## cbbYP (Protein CbbY, plasmid), Cupriavidus necator

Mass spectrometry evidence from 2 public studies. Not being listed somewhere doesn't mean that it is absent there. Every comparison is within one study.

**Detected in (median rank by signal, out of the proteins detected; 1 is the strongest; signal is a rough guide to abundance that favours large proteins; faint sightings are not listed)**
  cultured cells	rank 1500 of 3100 (2 studies, 1300 to 1700)

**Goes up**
  Cupriavidus necator H16 cells from substrate-limited chemostats | dilution rate 0.25 per h vs 0.05 per h, both fructose-limited | 3.4-fold (n=4)

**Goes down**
  Cupriavidus necator H16 strain 2071 autotrophic cultures | 5% CO2 vs 0.05% CO2 | 5-fold (n=3)